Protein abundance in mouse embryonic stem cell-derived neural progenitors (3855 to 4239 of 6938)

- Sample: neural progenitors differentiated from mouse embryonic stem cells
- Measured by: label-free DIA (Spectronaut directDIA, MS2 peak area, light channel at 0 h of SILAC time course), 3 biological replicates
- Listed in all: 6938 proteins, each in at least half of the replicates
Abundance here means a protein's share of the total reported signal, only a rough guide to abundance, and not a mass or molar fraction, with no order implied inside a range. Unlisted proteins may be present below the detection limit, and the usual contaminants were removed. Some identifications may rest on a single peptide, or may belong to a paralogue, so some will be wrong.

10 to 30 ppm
- Aars2
- Abhd10
- Abhd4
- Abi1
- Acp2
- Acsl1
- Acss2
- Actr1b
- Adat2
- Aftph
- Agap1
- Akap13
- Akap8l
- Akap9
- Akirin2
- Akt1s1
- Alkbh8
- Ammecr1l
- Ankrd11
- Ap1s2
- Atp6ap2
- Atp6v0c
- Atpaf1
- Aven
- Bag1
- Bcam
- Bend3
- Bloc1s2
- Blvra
- Bphl
- Brcc3
- Brd8
- Camk2d
- Cc2d1a
- Ccdc12
- Ccdc127
- Ccdc167
- Ccnd2
- Ccnt1
- Cdca7
- Cdk8
- Cdkn1b
- Cdkn2aipnl
- Celf2
- Celsr1
- Cenph
- Cenps
- Cers4
- Cetn3
- Cfap418
- Cgn
- Chka
- Clspn
- Cmc1
- Cnot8
- Cnpy4
- Cog8
- Col4a2
- Commd1
- Commd4
- Comt
- Coq8b
- Cox14
- Crot
- Cry2
- Csnk1g3
- Ctdnep1
- Cxxc1
- Cyb5r1
- Cyp2f2
- Dctd
- Ddhd2
- Dera
- Dhps
- Dhrs13
- Dmd
- Dnajb12
- Dph1
- Eef1a2
- Elp6
- Emc10
- Ep400
- Epb41l3
- Epb41l5
- Epn1
- Erbb2
- Ercc3
- Esyt2
- Exoc5
- Exoc7
- Faim
- Fam107b
- Fam3c
- Fam76a
- Fam91a1
- Fam98a
- Fastkd2
- Fbn2
- Fbxl12
- Fhod1
- Fnbp1l
- Frem2
- Fsd1
- Fsd1l
- Galc
- Gale
- Gatd1
- Gemin6
- Gigyf1
- Gltp
- Gmeb2
- Golga2
- Golga3
- Golm2
- Gon7
- Gopc
- Gpalpp1
- Gprc5c
- Grip1
- Grk2
- Gtf3c6
- Guf1
- Hars2
- Haus2
- Haus8
- Hemk2
- Hif1an
- Hip1r
- Hira
- Hook2
- Hsd17b7
- Htt
- Hyi
- Ifi30
- Ifitm2
- Ift27
- Ift56
- Igf2r
- Ints14
- Itga3
- Jade1
- Kat8
- Katnal1
- Kct2
- Kgd4
- Khdc4
- Kmt2a
- Lclat1
- Leng8
- Limd2
- Llph
- Lrch2
- Lrch3
- Lrp1
- Lrrc7
- Lrrfip2
- Lsm1
- Lyplal1
- Lyrm4
- Maco1
- Mafg
- Man1a2
- Man2a1
- Man2c1
- Map1lc3a
- Map2k2
- Map2k7
- Map4k5
- Mapk7
- Mapk8
- Mark2
- Mau2
- Mccc1
- Mcm3ap
- Med10
- Med15
- Med20
- Med29
- Men1
- Mettl14
- Mettl9
- Mfge8
- Mga
- Mgme1
- Mier1
- Mmgt1
- Mpi
- Mpp1
- Mrm3
- Mrpl16
- Mrpl42
- Mrps14
- Mrps25
- Msra
- Mto1
- Naaa
- Natd1
- Ncor2
- Nde1
- Ndufa11
- Ndufa8
- Ndufab1
- Ndufs6
- Ndufs8
- Nfatc2ip
- Ngrn
- Nhsl1
- Nme3
- Nol7
- Npc1
- Nptn
- Nqo2
- Nrcam
- Nrm
- Nt5c3a
- Nubp1
- Nudt4
- Nusap1
- Otud7b
- Oxct1
- P3h1
- Pank2
- Pard6b
- Parl
- Parva
- Pask
- Pc
- Pcnt
- Peg3
- Pex39
- Pfkfb1
- Pggt1b
- Pias4
- Pik3c2a
- Pik3c3
- Pinx1
- Pip4k2c
- Pisd
- Plgrkt
- Plscr3
- Pm20d1
- Pnpla6
- Polr1f
- Polr2j
- Polr3e
- Pomp
- Pop5
- Pou2f1
- Ppfia3
- Ppp1r9b
- Ppp2r2d
- Ppt1
- Prkd3
- Prkdc
- Prmt6
- Prorsd1
- Prph
- Psap
- Pter
- Ptpn6
- Ptpra
- Ptrhd1
- Q149G0, UPF0561 protein C2orf68 homolog
- Q5EBG8, Uncharacterized protein C1orf50 homolog
- Q6PIU9, Uncharacterized protein FLJ45252 homolog
- Q8C3W1, Uncharacterized protein C1orf198 homolog
- Q8K039, Uncharacterized protein KIAA1143 homolog
- Q8R3Y5, Uncharacterized protein C19orf47 homolog
- Q91WE4, UPF0729 protein C18orf32 homolog
- Q9CRW3, UPF0538 protein C2orf76 homolog
- Rab22a
- Rab28
- Rab3gap1
- Raf1
- Ranbp9
- Rap1b
- Rbis
- Rcbtb1
- Rcor1
- Rela
- Rfx1
- Rimoc1
- Rmdn3
- Rnf126
- Rngtt
- Rock2
- Rpia
- Rprd2
- Rsl24d1
- Rtf2
- Sall2
- Sap30l
- Scaf1
- Scaf4
- Selenos
- Senp1
- Sh3bp1
- Sirt2
- Six5
- Ska1
- Ska3
- Slc11a2
- Slc25a24
- Slc29a1
- Slc29a2
- Slc38a4
- Snap47
- Snip1
- Snx18
- Snx4
- Spg21
- Spns1
- Sqstm1
- Srp19
- Ssna1
- Stk38l
- Stk39
- Stx5
- Stxbp6
- Sulf2
- Surf1
- Surf2
- Surf4
- Taf1d
- Taf5
- Tasor
- Tasor2
- Tbc1d13
- Tbce
- Tbpl1
- Tceal5
- Tcf7l1
- Tefm
- Tes
- Timm21
- Tlk2
- Tmem106b
- Tmem237
- Tmtc3
- Tnik
- Tnks1bp1
- Tox3
- Tp53rkb
- Tram1
- Trappc2
- Trim32
- Triobp
- Trmt10a
- Trmt1l
- Tsen2
- Tspan13
- Txnrd3
- Tyw1
- Ubap1
- Ube2g2
- Ubxn6
- Unc119
- Usp19
- Usp24
- Usp28
- Uxt
- Vamp4
- Vps16
- Vps28
- Vps45
- Vps50
- Vps53
- Vti1a
- Vti1b
- Washc4
- Wdr11
- Yaf2
- Yeats4
- Yipf3
- Yju2
- Zbtb14
- Zc4h2
- Zcchc10
- Znf143
- Znf281
- Znf330
- Znf48
- Znf598
- Znhit2
- Zwilch